MECP2 – Methyl-CpG-binding protein 2, Bos taurus

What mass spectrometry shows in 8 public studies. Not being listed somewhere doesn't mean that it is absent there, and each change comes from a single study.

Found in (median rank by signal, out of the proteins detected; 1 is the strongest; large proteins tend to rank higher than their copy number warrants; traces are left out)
peripheral blood lymphocytes [#200 of 1900 (1 study)]
testis [#320 of 4400 (1 study)]
anterior pituitary [#440 of 3800 (1 study)]
arcuate nucleus [#590 of 4300 (1 study)]
rumen epithelium [#1800 of 3000 (1 study)]

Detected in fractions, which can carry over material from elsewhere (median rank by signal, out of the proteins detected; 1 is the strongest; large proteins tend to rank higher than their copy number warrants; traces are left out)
ovarian cortex, decellularized extracellular matrix [#140 of 1900 (1 study)]
ovarian medulla, decellularized extracellular matrix [#200 of 2200 (1 study)]
oviduct, decellularized extracellular matrix [#390 of 2500 (1 study)]
endometrium, decellularized extracellular matrix [#570 of 1900 (1 study)]
heart, mitochondria [#950 of 3500 (1 study)]

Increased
conventional differentiation medium vs undifferentiated myoblasts in myoblast medium, in primary bovine myoblast lines derived from skeletal muscle and expanded in culture: 2.3× (n=2)